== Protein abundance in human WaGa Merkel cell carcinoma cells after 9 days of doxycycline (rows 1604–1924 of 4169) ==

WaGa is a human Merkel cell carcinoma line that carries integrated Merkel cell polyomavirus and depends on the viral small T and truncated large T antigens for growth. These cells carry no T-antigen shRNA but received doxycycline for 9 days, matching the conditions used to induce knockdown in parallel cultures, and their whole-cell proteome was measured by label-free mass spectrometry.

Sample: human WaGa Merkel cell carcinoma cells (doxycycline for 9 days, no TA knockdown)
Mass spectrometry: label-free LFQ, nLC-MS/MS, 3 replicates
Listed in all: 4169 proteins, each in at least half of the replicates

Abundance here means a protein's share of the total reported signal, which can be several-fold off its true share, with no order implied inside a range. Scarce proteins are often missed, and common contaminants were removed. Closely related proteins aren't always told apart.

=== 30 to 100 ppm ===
AAAS, Aladin [Q9NRG9]
AAMP, Angio-associated migratory cell protein [Q13685]
ABCD3, ATP-binding cassette sub-family D member 3 [P28288]
ABHD12, Lysophosphatidylserine lipase ABHD12 [Q8N2K0]
ACADVL, Very long-chain specific acyl-CoA dehydrogenase, mitochondrial [P49748]
ACOT1/ACOT2, Acyl-coenzyme A thioesterase 1 [Q86TX2]
AGL, Glycogen debranching enzyme [P35573]
AGPS, Alkyldihydroxyacetonephosphate synthase, peroxisomal [O00116]
AHCYL1, S-adenosylhomocysteine hydrolase-like protein 1 [O43865]
AK4, Adenylate kinase 4, mitochondrial [P27144]
AKT1, RAC-alpha serine/threonine-protein kinase [P31749]
ANKHD1, Ankyrin repeat and KH domain-containing protein 1 [Q8IWZ3]
AP3M1, AP-3 complex subunit mu-1 [Q9Y2T2]
ARFGAP2, ADP-ribosylation factor GTPase-activating protein 2 [Q8N6H7]
ARFGEF2, Brefeldin A-inhibited guanine nucleotide-exchange protein 2 [Q9Y6D5]
ARG2, Arginase-2, mitochondrial [P78540]
ARID1B, AT-rich interactive domain-containing protein 1B [Q8NFD5]
ARL1, ADP-ribosylation factor-like protein 1 [P40616]
ARMC1, Armadillo repeat-containing protein 1 [Q9NVT9]
ARPC5, Actin-related protein 2/3 complex subunit 5 [O15511]
ASH2L, Set1/Ash2 histone methyltransferase complex subunit ASH2 [Q9UBL3]
ATG3, Ubiquitin-like-conjugating enzyme ATG3 [Q9NT62]
ATL3, Atlastin-3 [Q6DD88]
ATP6V1E1, V-type proton ATPase subunit E 1 [P36543]
BAZ1A, Bromodomain adjacent to zinc finger domain protein 1A [Q9NRL2]
BZW1, eIF5-mimic protein 2 [Q7L1Q6]
CAMK2D, Calcium/calmodulin-dependent protein kinase type II subunit delta [Q13557]
CARM1, Histone-arginine methyltransferase CARM1 [Q86X55]
CASK, Peripheral plasma membrane protein CASK [O14936]
CASZ1, Zinc finger protein castor homolog 1 [Q86V15]
CDH2, Cadherin-2 [P19022]
CDK5, Cyclin-dependent kinase 5 [Q00535]
CDK5RAP3, CDK5 regulatory subunit-associated protein 3 [Q96JB5]
CDKN2A/CDKN2B, Cyclin-dependent kinase inhibitor 2A [P42771]
CDV3, Protein CDV3 homolog [Q9UKY7]
CEP170, Centrosomal protein of 170 kDa [Q5SW79]
CGGBP1, CGG triplet repeat-binding protein 1 [Q9UFW8]
CHD8, Chromodomain-helicase-DNA-binding protein 8 [Q9HCK8]
CHORDC1, Cysteine and histidine-rich domain-containing protein 1 [Q9UHD1]
CLNS1A, Methylosome subunit pICln [P54105]
CMIP, C-Maf-inducing protein [Q8IY22]
CNOT9, CCR4-NOT transcription complex subunit 9 [Q92600]
CNPY1, Protein canopy homolog 1 [Q3B7I2]
COASY, Bifunctional coenzyme A synthase [Q13057]
COCH, Cochlin [O43405]
COG3, Conserved oligomeric Golgi complex subunit 3 [Q96JB2]
COLGALT1, Procollagen galactosyltransferase 1 [Q8NBJ5]
COMT, Catechol O-methyltransferase [P21964]
COPS7B, COP9 signalosome complex subunit 7b [Q9H9Q2]
COX5B, Cytochrome c oxidase subunit 5B, mitochondrial [P10606]
CPNE2, Copine-2 [Q96FN4]
CSTF2, Cleavage stimulation factor subunit 2 [P33240]
CTCF, Transcriptional repressor CTCF [P49711]
CUL1, Cullin-1 [Q13616]
CUL5, Cullin-5 [Q93034]
CYB5A, Cytochrome b5 [P00167]
DBR1, Lariat debranching enzyme [Q9UK59]
DBT, Lipoamide acyltransferase component of branched-chain alpha-keto acid dehydrogenase complex, mitochondrial [P11182]
DCK, Deoxycytidine kinase [P27707]
DCUN1D5, DCN1-like protein 5 [Q9BTE7]
DDB2, DNA damage-binding protein 2 [Q92466]
DDX50, ATP-dependent RNA helicase DDX50 [Q9BQ39]
DHCR7, 7-dehydrocholesterol reductase [Q9UBM7]
DHRS7, Dehydrogenase/reductase SDR family member 7 [Q9Y394]
DNAJA3, DnaJ homolog subfamily A member 3, mitochondrial [Q96EY1]
DNAJC7, DnaJ homolog subfamily C member 7 [Q99615]
DR1, Protein Dr1 [Q01658]
DRAP1, Dr1-associated corepressor [Q14919]
DRG2, Developmentally-regulated GTP-binding protein 2 [P55039]
EDF1, Endothelial differentiation-related factor 1 [O60869]
EIF1AD, Probable RNA-binding protein EIF1AD [Q8N9N8]
EIF1AX/EIF1AY, Eukaryotic translation initiation factor 1A, X-chromosomal [P47813]
EIF2B2, Translation initiation factor eIF2B subunit beta [P49770]
EIF4B, Eukaryotic translation initiation factor 4B [P23588]
EMC7, Endoplasmic reticulum membrane protein complex subunit 7 [Q9NPA0]
EML2, Echinoderm microtubule-associated protein-like 2 [O95834]
ENAH, Protein enabled homolog [Q8N8S7]
ENPP4, Bis(5'-adenosyl)-triphosphatase ENPP4 [Q9Y6X5]
ENSA, Alpha-endosulfine [O43768]
ENY2, Transcription and mRNA export factor ENY2 [Q9NPA8]
EPB41, Protein 4.1 [P11171]
EPS15, Epidermal growth factor receptor substrate 15 [P42566]
EXD2, Exonuclease 3'-5' domain-containing protein 2 [Q9NVH0]
EXOSC3, Exosome complex component RRP40 [Q9NQT5]
EXOSC7, Exosome complex component RRP42 [Q15024]
EXOSC9, Exosome complex component RRP45 [Q06265]
FADS2, Acyl-CoA 6-desaturase [O95864]
FAF2, FAS-associated factor 2 [Q96CS3]
FBLL1, RNA 2'-O-methyltransferase FBLL1 [A6NHQ2]
FDFT1, Squalene synthase [P37268]
FDXR, NADPH:adrenodoxin oxidoreductase, mitochondrial [P22570]
FIS1, Mitochondrial fission 1 protein [Q9Y3D6]
FLNC, Filamin-C [Q14315]
FLOT1, Flotillin-1 [O75955]
FMR1, Fragile X messenger ribonucleoprotein 1 [Q06787]
FSD1, Fibronectin type III and SPRY domain-containing protein 1 [Q9BTV5]
FTL, Ferritin light chain [P02792]
FYN, Tyrosine-protein kinase Fyn [P06241]
GAR1, H/ACA ribonucleoprotein complex subunit 1 [Q9NY12]
GBE1, 1,4-alpha-glucan-branching enzyme [Q04446]
GFUS, GDP-L-fucose synthase [Q13630]
GLB1, Beta-galactosidase [P16278]
GLS, Glutaminase kidney isoform, mitochondrial [O94925]
GNA13, Guanine nucleotide-binding protein subunit alpha-13 [Q14344]
GNG4, Guanine nucleotide-binding protein G(I)/G(S)/G(O) subunit gamma-4 [P50150]
GOLGB1, Golgin subfamily B member 1 [Q14789]
GOLT1B, Vesicle transport protein GOT1B [Q9Y3E0]
GRB2, Growth factor receptor-bound protein 2 [P62993]
GRIPAP1, GRIP1-associated protein 1 [Q4V328]
GRSF1, G-rich sequence factor 1 [Q12849]
GSTM3, Glutathione S-transferase Mu 3 [P21266]
GTF2F1, General transcription factor IIF subunit 1 [P35269]
GUK1, Guanylate kinase [Q16774]
HDAC1, Histone deacetylase 1 [Q13547]
HGS, Hepatocyte growth factor-regulated tyrosine kinase substrate [O14964]
HMG20A, High mobility group protein 20A [Q9NP66]
HRAS, GTPase HRas [P01112]
HSPB1, Heat shock protein beta-1 [P04792]
HTRA2, Serine protease HTRA2, mitochondrial [O43464]
IFI30, Gamma-interferon-inducible lysosomal thiol reductase [P13284]
INPPL1, Phosphatidylinositol 3,4,5-trisphosphate 5-phosphatase 2 [O15357]
INTS1, Integrator complex subunit 1 [Q8N201]
IPO4, Importin-4 [Q8TEX9]
IRF2BP2, Interferon regulatory factor 2-binding protein 2 [Q7Z5L9]
IST1, IST1 homolog [P53990]
ITPR3, Inositol 1,4,5-trisphosphate-gated calcium channel ITPR3 [Q14573]
IWS1, Protein IWS1 homolog [Q96ST2]
KEAP1, Kelch-like ECH-associated protein 1 [Q14145]
KHDRBS3, KH domain-containing, RNA-binding, signal transduction-associated protein 3 [O75525]
KIF5C, Kinesin heavy chain isoform 5C [O60282]
KLC4, Kinesin light chain 4 [Q9NSK0]
KPNA3, Importin subunit alpha-4 [O00505]
KYAT3, Kynurenine--oxoglutarate transaminase 3 [Q6YP21]
LARP7, La-related protein 7 [Q4G0J3]
LCMT1, Leucine carboxyl methyltransferase 1 [Q9UIC8]
LEO1, RNA polymerase-associated protein LEO1 [Q8WVC0]
LMF2, Lipase maturation factor 2 [Q9BU23]
LRWD1, Leucine-rich repeat and WD repeat-containing protein 1 [Q9UFC0]
LSM3, U6 snRNA-associated Sm-like protein LSm3 [P62310]
LSM4, U6 snRNA-associated Sm-like protein LSm4 [Q9Y4Z0]
LTN1, E3 ubiquitin-protein ligase listerin [O94822]
MAD1L1, Mitotic spindle assembly checkpoint protein MAD1 [Q9Y6D9]
MAGEA9, Melanoma-associated antigen 9 [P43362]
MANF, Mesencephalic astrocyte-derived neurotrophic factor [P55145]
MAP2K1, Dual specificity mitogen-activated protein kinase kinase 1 [Q02750]
MAPT, Microtubule-associated protein tau [P10636]
MARCKSL1, MARCKS-related protein [P49006]
MAT2B, Methionine adenosyltransferase 2 subunit beta [Q9NZL9]
MAVS, Mitochondrial antiviral-signaling protein [Q7Z434]
MEPCE, 7SK snRNA methylphosphate capping enzyme [Q7L2J0]
METAP2, Methionine aminopeptidase 2 [P50579]
MFGE8, Lactadherin [Q08431]
MGST3, Glutathione S-transferase 3, mitochondrial [O14880]
MIA2, Melanoma inhibitory activity protein 2 [Q96PC5]
MKI67, Proliferation marker protein Ki-67 [P46013]
MLEC, Malectin [Q14165]
MON2, Protein MON2 homolog [Q7Z3U7]
MPST, 3-mercaptopyruvate sulfurtransferase [P25325]
MRPL15, Large ribosomal subunit protein uL15m [Q9P015]
MRPL39, Large ribosomal subunit protein mL39 [Q9NYK5]
MRPL4, Large ribosomal subunit protein uL4m [Q9BYD3]
MRPS26, Small ribosomal subunit protein mS26 [Q9BYN8]
MRPS5, Small ribosomal subunit protein uS5m [P82675]
MSI2, RNA-binding protein Musashi homolog 2 [Q96DH6]
MTOR, Serine/threonine-protein kinase mTOR [P42345]
MUC1, Mucin-1 [P15941]
MVD, Diphosphomevalonate decarboxylase [P53602]
MYO1C, Unconventional myosin-Ic [O00159]
MYO1E, Unconventional myosin-Ie [Q12965]
NAA50, N-alpha-acetyltransferase 50 [Q9GZZ1]
NAPB, Beta-soluble NSF attachment protein [Q9H115]
NARS2, Asparaginyl-tRNA synthetase [Q96I59]
NCAPG, Condensin complex subunit 3 [Q9BPX3]
NDUFA10, NADH dehydrogenase [ubiquinone] 1 alpha subcomplex subunit 10, mitochondrial [O95299]
NEDD8, Ubiquitin-like protein NEDD8 [Q15843]
NEFL, Neurofilament light polypeptide [P07196]
NELFE, Negative elongation factor E [P18615]
NHERF1, Na(+)/H(+) exchange regulatory cofactor NHE-RF1 [O14745]
NHP2, H/ACA ribonucleoprotein complex subunit 2 [Q9NX24]
NIPSNAP2, Protein NipSnap homolog 2 [O75323]
NIT2, Omega-amidase NIT2 [Q9NQR4]
NOC2L, Nucleolar complex protein 2 homolog [Q9Y3T9]
NOSIP, Nitric oxide synthase-interacting protein [Q9Y314]
NPLOC4, Nuclear protein localization protein 4 homolog [Q8TAT6]
NT5DC1, 5'-nucleotidase domain-containing protein 1 [Q5TFE4]
NTPCR, Cancer-related nucleoside-triphosphatase [Q9BSD7]
NUDT19, Acyl-coenzyme A diphosphatase NUDT19 [A8MXV4]
NUDT3, Diphosphoinositol polyphosphate phosphohydrolase 1 [O95989]
NUP107, Nuclear pore complex protein Nup107 [P57740]
NUP85, Nuclear pore complex protein Nup85 [Q9BW27]
NXN, Nucleoredoxin [Q6DKJ4]
OAT, Ornithine aminotransferase, mitochondrial [P04181]
OCIAD2, OCIA domain-containing protein 2 [Q56VL3]
OSBPL8, Oxysterol-binding protein-related protein 8 [Q9BZF1]
OTUD6B, Deubiquitinase OTUD6B [Q8N6M0]
OXA1L, Mitochondrial inner membrane protein OXA1L [Q15070]
PABPN1, Polyadenylate-binding protein 2 [Q86U42]
PANK4, 4'-phosphopantetheine phosphatase [Q9NVE7]
PAX6, Paired box protein Pax-6 [P26367]
PCSK2, Neuroendocrine convertase 2 [P16519]
PDHX, Pyruvate dehydrogenase protein X component, mitochondrial [O00330]
PDXK, Pyridoxal kinase [O00764]
PES1, Pescadillo homolog [O00541]
PHC2, Polyhomeotic-like protein 2 [Q8IXK0]
PHF5A, PHD finger-like domain-containing protein 5A [Q7RTV0]
PI4KA, Phosphatidylinositol 4-kinase alpha [P42356]
PIGS, GPI-anchor transamidase component PIGS [Q96S52]
PIGU, GPI-anchor transamidase component PIGU [Q9H490]
PIN4, Peptidyl-prolyl cis-trans isomerase NIMA-interacting 4 [Q9Y237]
PIP4K2B, Phosphatidylinositol 5-phosphate 4-kinase type-2 beta [P78356]
PITHD1, PITH domain-containing protein 1 [Q9GZP4]
PITPNA, Phosphatidylinositol transfer protein alpha isoform [Q00169]
PLCG1, 1-phosphatidylinositol 4,5-bisphosphate phosphodiesterase gamma-1 [P19174]
POLDIP2, Polymerase delta-interacting protein 2 [Q9Y2S7]
POLR1C, DNA-directed RNA polymerases I and III subunit RPAC1 [O15160]
POP1, Ribonucleases P/MRP protein subunit POP1 [Q99575]
POU4F3, POU domain, class 4, transcription factor 3 [Q15319]
PPIL4, Peptidyl-prolyl cis-trans isomerase-like 4 [Q8WUA2]
PPM1E, Protein phosphatase 1E [Q8WY54]
PPP1CC, Serine/threonine-protein phosphatase PP1-gamma catalytic subunit [P36873]
PPP1R10, Serine/threonine-protein phosphatase 1 regulatory subunit 10 [Q96QC0]
PPP6C, Serine/threonine-protein phosphatase 6 catalytic subunit [O00743]
PPP6R3, Serine/threonine-protein phosphatase 6 regulatory subunit 3 [Q5H9R7]
PRKACA, cAMP-dependent protein kinase catalytic subunit alpha [P17612]
PRKAR2A, cAMP-dependent protein kinase type II-alpha regulatory subunit [P13861]
PRPF38A, Pre-mRNA-splicing factor 38A [Q8NAV1]
PRXL2B, Prostamide/prostaglandin F synthase [Q8TBF2]
PTGES2, Prostaglandin E synthase 2 [Q9H7Z7]
PTRHD1, Putative peptidyl-tRNA hydrolase PTRHD1 [Q6GMV3]
RAB18, Ras-related protein Rab-18 [Q9NP72]
RAB2B, Ras-related protein Rab-2B [Q8WUD1]
RAB3GAP1, Rab3 GTPase-activating protein catalytic subunit [Q15042]
RAB3GAP2, Rab3 GTPase-activating protein non-catalytic subunit [Q9H2M9]
RAB8A, Ras-related protein Rab-8A [P61006]
RABL6, Rab-like protein 6 [Q3YEC7]
RANBP9, Ran-binding protein 9 [Q96S59]
RBM12B, RNA-binding protein 12B [Q8IXT5]
RBM27, RNA-binding protein 27 [Q9P2N5]
RBM42, RNA-binding protein 42 [Q9BTD8]
RHEB, GTP-binding protein Rheb [Q15382]
RHOT1, Mitochondrial Rho GTPase 1 [Q8IXI2]
RIOX1, Ribosomal oxygenase 1 [Q9H6W3]
RNF213, E3 ubiquitin-protein ligase RNF213 [Q63HN8]
RNGTT, mRNA-capping enzyme [O60942]
RPL35, Large ribosomal subunit protein uL29 [P42766]
RPL35A, Large ribosomal subunit protein eL33 [P18077]
RPRD1A, Regulation of nuclear pre-mRNA domain-containing protein 1A [Q96P16]
RRBP1, Ribosome-binding protein 1 [Q9P2E9]
RRM2, Ribonucleoside-diphosphate reductase subunit M2 [P31350]
RSF1, Remodeling and spacing factor 1 [Q96T23]
SAFB2, Scaffold attachment factor B2 [Q14151]
SATB1, DNA-binding protein SATB1 [Q01826]
SCG5, Neuroendocrine protein 7B2 [P05408]
SDF4, 45 kDa calcium-binding protein [Q9BRK5]
SDHC, Succinate dehydrogenase cytochrome b560 subunit, mitochondrial [Q99643]
SEC24B, Protein transport protein Sec24B [O95487]
SEPTIN9, Septin-9 [Q9UHD8]
SERPINH1, Serpin H1 [P50454]
SETD3, Actin-histidine N-methyltransferase [Q86TU7]
SF3B6, Splicing factor 3B subunit 6 [Q9Y3B4]
SGPL1, Sphingosine-1-phosphate lyase 1 [O95470]
SH3BGRL, Adapter SH3BGRL [O75368]
SLC1A5, Neutral amino acid transporter B(0) [Q15758]
SLC25A12, Electrogenic aspartate/glutamate antiporter SLC25A12, mitochondrial [O75746]
SMAP, Small acidic protein [O00193]
SNAP25, Synaptosomal-associated protein 25 [P60880]
SNX6, Sorting nexin-6 [Q9UNH7]
SRPRB, Signal recognition particle receptor subunit beta [Q9Y5M8]
STAT1, Signal transducer and activator of transcription 1-alpha/beta [P42224]
STEAP3, Metalloreductase STEAP3 [Q658P3]
STK24, Serine/threonine-protein kinase 24 [Q9Y6E0]
STK39, STE20/SPS1-related proline-alanine-rich protein kinase [Q9UEW8]
SYNE1, Nesprin-1 [Q8NF91]
SYTL2, Synaptotagmin-like protein 2 [Q9HCH5]
TAGLN3, Transgelin-3 [Q9UI15]
TBPL1, TATA box-binding protein-like 1 [P62380]
TEX10, Testis-expressed protein 10 [Q9NXF1]
TFCP2, Alpha-globin transcription factor CP2 [Q12800]
THOC5, THO complex subunit 5 [Q13769]
TJP2, Tight junction protein 2 [Q9UDY2]
TKFC, Triokinase/FMN cyclase [Q3LXA3]
TM9SF2, Transmembrane 9 superfamily member 2 [Q99805]
TMED2, Transmembrane emp24 domain-containing protein 2 [Q15363]
TMED4, Transmembrane emp24 domain-containing protein 4 [Q7Z7H5]
TMED7, Transmembrane emp24 domain-containing protein 7 [Q9Y3B3]
TMT1A, Thiol S-methyltransferase TMT1A [Q9H8H3]
TMX4, Thioredoxin-related transmembrane protein 4 [Q9H1E5]
TOLLIP, Toll-interacting protein [Q9H0E2]
TOR1AIP1, Torsin-1A-interacting protein 1 [Q5JTV8]
TPMT, Thiopurine S-methyltransferase [P51580]
TPP1, Tripeptidyl-peptidase 1 [O14773]
TPRKB, EKC/KEOPS complex subunit TPRKB [Q9Y3C4]
TRA2A, Transformer-2 protein homolog alpha [Q13595]
TUBGCP2, Gamma-tubulin complex component 2 [Q9BSJ2]
TWF1, Twinfilin-1 [Q12792]
TXLNA, Alpha-taxilin [P40222]
TXNDC17, Thioredoxin domain-containing protein 17 [Q9BRA2]
UBE2O, (E3-independent) E2 ubiquitin-conjugating enzyme [Q9C0C9]
UFC1, Ubiquitin-fold modifier-conjugating enzyme 1 [Q9Y3C8]
USP47, Ubiquitin carboxyl-terminal hydrolase 47 [Q96K76]
USP48, Ubiquitin carboxyl-terminal hydrolase 48 [Q86UV5]
VAPA, Vesicle-associated membrane protein-associated protein A [Q9P0L0]
VCL, Vinculin [P18206]
VIRMA, Protein virilizer homolog [Q69YN4]
VPS53, Vacuolar protein sorting-associated protein 53 homolog [Q5VIR6]
WDR18, WD repeat-containing protein 18 [Q9BV38]
WDR26, WD repeat-containing protein 26 [Q9H7D7]
WNK1, Serine/threonine-protein kinase WNK1 [Q9H4A3]
WTAP, Pre-mRNA-splicing regulator WTAP [Q15007]
XRCC1, DNA repair protein XRCC1 [P18887]
XYLB, Xylulose kinase [O75191]
YLPM1, YLP motif-containing protein 1 [P49750]
YTHDF3, YTH domain-containing family protein 3 [Q7Z739]
ZC3H14, Zinc finger CCCH domain-containing protein 14 [Q6PJT7]
ZC3HAV1L, Zinc finger CCCH-type antiviral protein 1-like [Q96H79]
ZCCHC8, Zinc finger CCHC domain-containing protein 8 [Q6NZY4]
ZMYM2, Zinc finger MYM-type protein 2 [Q9UBW7]
ZMYND8, MYND-type zinc finger-containing chromatin reader ZMYND8 [Q9ULU4]
ZNF385A, Zinc finger protein 385A [Q96PM9]
ZRANB2, Zinc finger Ran-binding domain-containing protein 2 [O95218]
ZW10, Centromere/kinetochore protein zw10 homolog [O43264]